## Proteome of extracellular vesicles released by unmodified cultured human cells [1-206 of 9080]

Extracellular vesicles (exosomes) were collected from cultured human cells that had not been engineered, and their proteins were identified by mass spectrometry. These unmodified vesicles are the baseline against which exosomes engineered to carry the WNT pathway ligands WNT3A and R-spondin 1 are compared. WNT3A binds Frizzled receptors, and R-spondin 1 stabilises those receptors on the cell surface, so the two together boost WNT signalling.

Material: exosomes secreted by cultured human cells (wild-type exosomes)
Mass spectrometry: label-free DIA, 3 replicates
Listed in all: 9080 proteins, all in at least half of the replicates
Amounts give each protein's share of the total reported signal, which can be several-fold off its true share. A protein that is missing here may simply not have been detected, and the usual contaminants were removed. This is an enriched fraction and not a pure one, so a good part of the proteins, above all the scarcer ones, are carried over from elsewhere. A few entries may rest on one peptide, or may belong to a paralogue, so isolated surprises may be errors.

VCAN – Versican core protein: 1.1%, usual location: secreted and extracellular space
LGALS3BP – Galectin-3-binding protein: 1%, usual location: secreted and extracellular space
RPS18 – Small ribosomal subunit protein uS13: 0.96%, usual location: cytoplasm
H4C1 – Histone H4: 0.86%, usual location: nucleus and chromosome
RPS25 – Small ribosomal subunit protein eS25: 0.85%, usual location: cytoplasm
RPS3 – Small ribosomal subunit protein uS3: 0.8%, usual location: cytoplasm and nucleus
ACTB – Actin, cytoplasmic 1: 0.79%, usual location: cytoplasm and cytoskeleton
RPS9 – Small ribosomal subunit protein uS4: 0.77%, usual location: cytoplasm and nucleus
CLTC – Clathrin heavy chain 1: 0.76%, usual location: cytoplasmic vesicle membrane and membrane
TUBA1B – Tubulin alpha-1B chain: 0.73%, usual location: cytoplasm and cytoskeleton
MIF – Macrophage migration inhibitory factor: 0.65%, usual location: secreted and cytoplasm
RPS10 – Small ribosomal subunit protein eS10: 0.63%, usual location: cytoplasm and nucleus
HSP90AB1 – Heat shock protein HSP 90-beta: 0.62%, usual location: cytoplasm and melanosome
RPS2 – Small ribosomal subunit protein uS5: 0.6%, usual location: cytoplasm and nucleus
RACK1 – Small ribosomal subunit protein RACK1: 0.56%, usual location: cell membrane and cytoplasm
VCP – Transitional endoplasmic reticulum ATPase: 0.54%, usual location: cytoplasm and cytosol
EEF1A1 – Elongation factor 1-alpha 1: 0.5%, usual location: cytoplasm and nucleus
RPS16 – Small ribosomal subunit protein uS9: 0.5%, usual location: cytoplasm and nucleus
RPL13 – Large ribosomal subunit protein eL13: 0.48%, usual location: cytoplasm
FASN – Fatty acid synthase: 0.47%, usual location: cytoplasm and melanosome
EEF1G – Elongation factor 1-gamma: 0.46%
TUBB4B – Tubulin beta-4B chain: 0.46%, usual location: cytoplasm and cytoskeleton
PSMA7 – Proteasome subunit alpha type-7: 0.42%, usual location: cytoplasm and nucleus
RPL27A – Large ribosomal subunit protein uL15: 0.42%, usual location: cytoplasm
PKM – Pyruvate kinase PKM: 0.42%, usual location: cytoplasm and nucleus
PHGDH – D-3-phosphoglycerate dehydrogenase: 0.4%
CAD – Multifunctional protein CAD: 0.39%, usual location: cytoplasm and nucleus
SDCBP – Syntenin-1: 0.38%, usual location: cell junction and focal adhesion
RPS19 – Small ribosomal subunit protein eS19: 0.38%, usual location: cytoplasm and nucleus
HSPA8 – Heat shock cognate 71 kDa protein: 0.37%, usual location: cytoplasm and melanosome
RPL18 – Large ribosomal subunit protein eL18: 0.36%, usual location: cytoplasm and cytosol
CCT7 – T-complex protein 1 subunit eta: 0.36%, usual location: cytoplasm
PSMA3 – Proteasome subunit alpha type-3: 0.36%, usual location: cytoplasm and nucleus
RUVBL1 – RuvB-like 1: 0.35%, usual location: nucleus and nucleoplasm
CCT6A – T-complex protein 1 subunit zeta: 0.35%, usual location: cytoplasm
RPS12 – Small ribosomal subunit protein eS12: 0.34%, usual location: cytoplasm and nucleus
TRAP1 – Heat shock protein 75 kDa, mitochondrial: 0.34%, usual location: mitochondrion
TCP1 – T-complex protein 1 subunit alpha: 0.33%, usual location: cytoplasm and cytosol
PDCD6IP – Programmed cell death 6-interacting protein: 0.33%, usual location: cytoplasm and cytosol
RPL12 – Large ribosomal subunit protein uL11: 0.32%, usual location: cytoplasm
PSMA6 – Proteasome subunit alpha type-6: 0.32%, usual location: cytoplasm and nucleus
TUBB – Tubulin beta chain: 0.31%, usual location: cytoplasm and cytoskeleton
RUVBL2 – RuvB-like 2: 0.31%, usual location: nucleus and nucleoplasm
PSMB6 – Proteasome subunit beta type-6: 0.31%, usual location: cytoplasm and nucleus
RPS4X – Small ribosomal subunit protein eS4, X isoform: 0.31%, usual location: cytoplasm and nucleus
RPSA – Small ribosomal subunit protein uS2: 0.3%, usual location: cell membrane and cytoplasm
RPLP0 – Large ribosomal subunit protein uL10: 0.3%, usual location: nucleus and cytoplasm
HAPLN3 – Hyaluronan and proteoglycan link protein 3: 0.29%, usual location: secreted and extracellular space
MFGE8 – Lactadherin: 0.29%, usual location: membrane and secreted
PSMB2 – Proteasome subunit beta type-2: 0.29%, usual location: cytoplasm and nucleus
PABPC1 – Polyadenylate-binding protein 1: 0.28%, usual location: cytoplasm and stress granule
IPO4 – Importin-4: 0.28%, usual location: cytoplasm and nucleus
NID1 – Nidogen-1: 0.28%, usual location: secreted and extracellular space
ATIC – Bifunctional purine biosynthesis protein ATIC: 0.28%, usual location: cytoplasm and cytosol
CCT4 – T-complex protein 1 subunit delta: 0.27%, usual location: cytoplasm and melanosome
RPS13 – Small ribosomal subunit protein uS15: 0.27%, usual location: cytoplasm and nucleus
PSMA1 – Proteasome subunit alpha type-1: 0.27%, usual location: cytoplasm and nucleus
RPL11 – Large ribosomal subunit protein uL5: 0.26%, usual location: nucleus and nucleolus
RPL15 – Large ribosomal subunit protein eL15: 0.26%, usual location: cytoplasm
AGRN – Agrin: 0.26%, usual location: secreted and extracellular space
RPL26 – Large ribosomal subunit protein uL24: 0.26%, usual location: cytoplasm
HSPA1A/HSPA1B – Heat shock 70 kDa protein 1A: 0.26%, usual location: cytoplasm and nucleus
RDX – Radixin: 0.25%, usual location: cell membrane and cytoplasm
PSMA2 – Proteasome subunit alpha type-2: 0.25%, usual location: cytoplasm and nucleus
XRCC5 – X-ray repair cross-complementing protein 5: 0.25%, usual location: nucleus and nucleolus
EDIL3 – EGF-like repeat and discoidin I-like domain-containing protein 3: 0.25%, usual location: secreted
RPL7A – Large ribosomal subunit protein eL8: 0.25%, usual location: cytoplasm
EEF1D – Elongation factor 1-delta: 0.25%, usual location: nucleus
RPS8 – Small ribosomal subunit protein eS8: 0.25%, usual location: cytoplasm and membrane
RPS5 – Small ribosomal subunit protein uS7: 0.25%, usual location: cytoplasm and nucleus
AHCY – Adenosylhomocysteinase: 0.24%, usual location: cytoplasm and melanosome
CCT3 – T-complex protein 1 subunit gamma: 0.24%, usual location: cytoplasm
LAMB1 – Laminin subunit beta-1: 0.23%, usual location: secreted and extracellular space
PTX3 – Pentraxin-related protein PTX3: 0.23%, usual location: secreted
PSMA5 – Proteasome subunit alpha type-5: 0.23%, usual location: cytoplasm and nucleus
RPS21 – Small ribosomal subunit protein eS21: 0.22%, usual location: cytoplasm and cytosol
EEF2 – Elongation factor 2: 0.22%, usual location: cytoplasm and nucleus
EIF3C – Eukaryotic translation initiation factor 3 subunit C: 0.22%, usual location: cytoplasm
LAMC1 – Laminin subunit gamma-1: 0.22%, usual location: secreted and extracellular space
RPL10A – Large ribosomal subunit protein uL1: 0.22%, usual location: cytoplasm
RPL36 – Large ribosomal subunit protein eL36: 0.21%, usual location: cytoplasm and cytosol
RPS7 – Small ribosomal subunit protein eS7: 0.21%, usual location: cytoplasm and cytoskeleton
RPLP2 – Large ribosomal subunit protein P2: 0.21%
CLU – Clusterin: 0.2%, usual location: secreted and cytoplasm
PTGFRN – Prostaglandin F2 receptor negative regulator: 0.2%, usual location: endoplasmic reticulum and Golgi
RPS15A – Small ribosomal subunit protein uS8: 0.2%, usual location: cytoplasm and nucleus
RPL14 – Large ribosomal subunit protein eL14: 0.19%, usual location: cytoplasm
PSMB7 – Proteasome subunit beta type-7: 0.19%, usual location: cytoplasm and nucleus
RPL9 – Large ribosomal subunit protein uL6: 0.19%, usual location: cytoplasm
RPL34 – Large ribosomal subunit protein eL34: 0.18%, usual location: cytoplasm and cytosol
COPA – Coatomer subunit alpha: 0.18%, usual location: cytoplasm and Golgi
XRCC6 – X-ray repair cross-complementing protein 6: 0.18%, usual location: nucleus and chromosome
RPL6 – Large ribosomal subunit protein eL6: 0.18%, usual location: cytoplasm and cytosol
PSMB3 – Proteasome subunit beta type-3: 0.18%, usual location: cytoplasm and nucleus
LAMA1 – Laminin subunit alpha-1: 0.18%, usual location: secreted and extracellular space
APOE – Apolipoprotein E: 0.18%, usual location: secreted and extracellular space
RAN – GTP-binding nuclear protein Ran: 0.18%, usual location: nucleus and cytoplasm
HSPA2 – Heat shock-related 70 kDa protein 2: 0.18%, usual location: cytoplasm and cytoskeleton
RPL30 – Large ribosomal subunit protein eL30: 0.18%, usual location: cytoplasm
RPL13A – Large ribosomal subunit protein uL13: 0.18%, usual location: cytoplasm
PSMB1 – Proteasome subunit beta type-1: 0.18%, usual location: cytoplasm and nucleus
RPL22 – Large ribosomal subunit protein eL22: 0.18%, usual location: cytoplasm
PGK1 – Phosphoglycerate kinase 1: 0.17%, usual location: cytoplasm and cytosol
RBBP4 – Histone-binding protein RBBP4: 0.17%, usual location: nucleus and chromosome
H2AC11/H2AC6/H2AC12/… – Histone H2A type 1: 0.17%, usual location: nucleus and chromosome
HUWE1 – E3 ubiquitin-protein ligase HUWE1: 0.17%, usual location: cytoplasm and nucleus
PSMC2 – 26S proteasome regulatory subunit 7: 0.17%, usual location: cytoplasm
GAPDH – Glyceraldehyde-3-phosphate dehydrogenase: 0.17%, usual location: cytoplasm and cytosol
TALDO1 – Transaldolase: 0.16%, usual location: nucleus and cytoplasm
HTRA1 – Serine protease HTRA1: 0.16%, usual location: cell membrane and secreted
RPS3A – Small ribosomal subunit protein eS1: 0.16%, usual location: cytoplasm and nucleus
TARS1 – Threonine--tRNA ligase 1, cytoplasmic: 0.16%, usual location: cytoplasm
TRIM28 – Transcription intermediary factor 1-beta: 0.16%, usual location: nucleus
WDR77 – Methylosome protein WDR77: 0.16%, usual location: nucleus and cytoplasm
HNRNPK – Heterogeneous nuclear ribonucleoprotein K: 0.15%, usual location: cytoplasm and nucleus
CCT8 – T-complex protein 1 subunit theta: 0.15%, usual location: cytoplasm and cytoskeleton
YWHAB – 14-3-3 protein beta/alpha: 0.15%, usual location: cytoplasm and melanosome
EIF4A1 – Eukaryotic initiation factor 4A-I: 0.15%, usual location: cytoplasm and perinuclear region
RPL8 – Large ribosomal subunit protein uL2: 0.15%, usual location: cytoplasm
ACLY – ATP-citrate synthase: 0.15%, usual location: cytoplasm and cytosol
AKR1B1 – Aldo-keto reductase family 1 member B1: 0.15%, usual location: cytoplasm
VIM – Vimentin: 0.15%, usual location: cytoplasm and cytoskeleton
KPNB1 – Importin subunit beta-1: 0.15%, usual location: cytoplasm and nucleus
PSMD11 – 26S proteasome non-ATPase regulatory subunit 11: 0.14%, usual location: nucleus and cytoplasm
FN1 – Fibronectin: 0.14%, usual location: secreted and extracellular space
IARS1 – Isoleucine--tRNA ligase, cytoplasmic: 0.14%, usual location: cytoplasm and cytosol
PTGES3 – Prostaglandin E synthase 3: 0.14%, usual location: cytoplasm
RPL36A – Large ribosomal subunit protein eL42: 0.14%, usual location: cytoplasm
EIF3B – Eukaryotic translation initiation factor 3 subunit B: 0.14%, usual location: cytoplasm and stress granule
KPNA2 – Importin subunit alpha-1: 0.14%, usual location: cytoplasm and nucleus
RPL10 – Large ribosomal subunit protein uL16: 0.14%, usual location: cytoplasm
APRT – Adenine phosphoribosyltransferase: 0.13%, usual location: cytoplasm
PSME3 – Proteasome activator complex subunit 3: 0.13%, usual location: nucleus and cytoplasm
CLIC1 – Chloride intracellular channel protein 1: 0.13%, usual location: nucleus and cytoplasm
DDX39B – Spliceosome RNA helicase DDX39B: 0.13%, usual location: nucleus and cytoplasm
ETF1 – Eukaryotic peptide chain release factor subunit 1: 0.13%, usual location: cytoplasm
RPL18A – Large ribosomal subunit protein eL20: 0.13%, usual location: cytoplasm
PSMC6 – 26S proteasome regulatory subunit 10B: 0.13%, usual location: cytoplasm and nucleus
RPS11 – Small ribosomal subunit protein uS17: 0.13%, usual location: cytoplasm and nucleus
SLC1A5 – Neutral amino acid transporter B(0): 0.13%, usual location: cell membrane and melanosome
PSMC1 – 26S proteasome regulatory subunit 4: 0.13%, usual location: cytoplasm and nucleus
TNC – Tenascin: 0.13%, usual location: secreted and extracellular space
DHX9 – ATP-dependent RNA helicase A: 0.13%, usual location: nucleus and nucleoplasm
ACTR1B – Beta-centractin: 0.13%, usual location: cytoplasm and cytoskeleton
CD81 – CD81 antigen: 0.13%, usual location: cell membrane and basolateral cell membrane
MCM5 – DNA replication licensing factor MCM5: 0.13%, usual location: nucleus and chromosome
HSP90AA1 – Heat shock protein HSP 90-alpha: 0.12%, usual location: nucleus and cytoplasm
PSMD2 – 26S proteasome non-ATPase regulatory subunit 2: 0.12%
FBLN1 – Fibulin-1: 0.12%, usual location: secreted and extracellular space
RPL23 – Large ribosomal subunit protein uL14: 0.12%, usual location: cytoplasm
ZNRD2 – Protein ZNRD2: 0.12%, usual location: cytoplasm
PSMA4 – Proteasome subunit alpha type-4: 0.12%, usual location: cytoplasm and nucleus
CSE1L – Exportin-2: 0.12%, usual location: cytoplasm and nucleus
DYNC1H1 – Cytoplasmic dynein 1 heavy chain 1: 0.12%, usual location: cytoplasm and cytoskeleton
CKB – Creatine kinase B-type: 0.12%, usual location: cytoplasm and cytosol
RAP1B – Ras-related protein Rap-1b: 0.12%, usual location: cell membrane and cytoplasm
MCM2 – DNA replication licensing factor MCM2: 0.12%, usual location: nucleus and chromosome
EIF3E – Eukaryotic translation initiation factor 3 subunit E: 0.12%, usual location: cytoplasm and nucleus
ALDOA – Fructose-bisphosphate aldolase A: 0.12%, usual location: cytoplasm and myofibril
PLTP – Phospholipid transfer protein: 0.12%, usual location: secreted and nucleus
RPS27 – Small ribosomal subunit protein eS27: 0.11%, usual location: cytoplasm and nucleus
PCBP2 – Poly(rC)-binding protein 2: 0.11%, usual location: nucleus and cytoplasm
PSMD8 – 26S proteasome non-ATPase regulatory subunit 8: 0.11%
PSMC3 – 26S proteasome regulatory subunit 6A: 0.11%, usual location: cytoplasm and nucleus
RPL27 – Large ribosomal subunit protein eL27: 0.11%, usual location: cytoplasm and cytosol
PPIA – Peptidyl-prolyl cis-trans isomerase A: 0.11%, usual location: cytoplasm and secreted
PSMD12 – 26S proteasome non-ATPase regulatory subunit 12: 0.11%
H2BC12/H2BC5/H2BC4/… – Histone H2B type 1-K: 0.11%, usual location: nucleus and chromosome
NAP1L4 – Nucleosome assembly protein 1-like 4: 0.11%, usual location: nucleus and cytoplasm
GART – Trifunctional purine biosynthetic protein adenosine-3: 0.11%
HNRNPA1 – Heterogeneous nuclear ribonucleoprotein A1: 0.11%, usual location: nucleus and cytoplasm
PPP2R1A – Serine/threonine-protein phosphatase 2A 65 kDa regulatory subunit A alpha isoform: 0.11%, usual location: cytoplasm and nucleus
PXDN – Peroxidasin homolog: 0.11%, usual location: secreted and extracellular space
EIF3F – Eukaryotic translation initiation factor 3 subunit F: 0.11%, usual location: cytoplasm
DARS1 – Aspartate--tRNA ligase, cytoplasmic: 0.11%, usual location: cytoplasm and cytosol
CCT6B – T-complex protein 1 subunit zeta-2: 0.11%, usual location: cytoplasm
RPL17 – Large ribosomal subunit protein uL22: 0.11%, usual location: cytoplasm
LTBP1 – Latent-transforming growth factor beta-binding protein 1: 0.11%, usual location: secreted and extracellular space
PSMB4 – Proteasome subunit beta type-4: 0.11%, usual location: cytoplasm and nucleus
PFN1 – Profilin-1: 0.1%, usual location: cytoplasm and cytoskeleton
MAGEB2 – Melanoma-associated antigen B2: 0.1%
EEF1B2 – Elongation factor 1-beta: 0.1%
FLNA – Filamin-A: 0.1%, usual location: cytoplasm and cell cortex
COPS2 – COP9 signalosome complex subunit 2: 0.1%, usual location: cytoplasm and nucleus
RPL38 – Large ribosomal subunit protein eL38: 0.1%, usual location: cytoplasm
FAU – Ubiquitin-like FUBI-ribosomal protein eS30 fusion protein: 0.1%, usual location: cytoplasm and nucleus
EIF2S3 – Eukaryotic translation initiation factor 2 subunit 3: 0.1%, usual location: cytoplasm and cytosol
CILP2 – Cartilage intermediate layer protein 2: 0.1%, usual location: secreted and extracellular space
SARS1 – Serine--tRNA ligase, cytoplasmic: 0.1%, usual location: cytoplasm and nucleus
CCT5 – T-complex protein 1 subunit epsilon: 0.1%, usual location: cytoplasm and cytoskeleton
ILF3 – Interleukin enhancer-binding factor 3: 0.1%, usual location: nucleus and nucleolus
ATP1A1 – Sodium/potassium-transporting ATPase subunit alpha-1: 0.1%, usual location: cell membrane and basolateral cell membrane
IDH1 – Isocitrate dehydrogenase [NADP] cytoplasmic: 0.1%, usual location: cytoplasm and cytosol
IGSF8 – Immunoglobulin superfamily member 8: 0.099%, usual location: cell membrane
HSPH1 – Heat shock protein 105 kDa: 0.099%, usual location: cytoplasm
SEC31A – Protein transport protein Sec31A: 0.098%, usual location: cytoplasm and cytoplasmic vesicle
EIF3A – Eukaryotic translation initiation factor 3 subunit A: 0.097%, usual location: cytoplasm
SPTAN1 – Spectrin alpha chain, non-erythrocytic 1: 0.097%, usual location: cytoplasm and cytoskeleton
SRM – Spermidine synthase: 0.096%
UBA1 – Ubiquitin-like modifier-activating enzyme 1: 0.096%, usual location: cytoplasm and mitochondrion
EIF3D – Eukaryotic translation initiation factor 3 subunit D: 0.096%, usual location: cytoplasm
HSP90B1 – Endoplasmin: 0.095%, usual location: endoplasmic reticulum and sarcoplasmic reticulum lumen
APLP2 – Amyloid beta precursor like protein 2: 0.095%, usual location: cell membrane and nucleus
RPL5 – Large ribosomal subunit protein uL18: 0.095%, usual location: cytoplasm and nucleus
BSG – Basigin: 0.094%, usual location: melanosome and cell membrane
PA2G4 – Proliferation-associated protein 2G4: 0.092%, usual location: cytoplasm and nucleus

Classic vesicle-biogenesis proteins are well represented, including syntenin-1, ALIX (PDCD6IP) and lactadherin, and the tetraspanin CD151 is also detected. The secreted glycoproteins versican and galectin-3-binding protein rank highest, and the matrix-associated HAPLN3 is also abundant. The many ribosomal proteins, chaperonins, proteasome subunits and metabolic enzymes suggest that cytoplasmic material or non-vesicular particles were co-isolated, as is common for vesicle preparations from culture medium.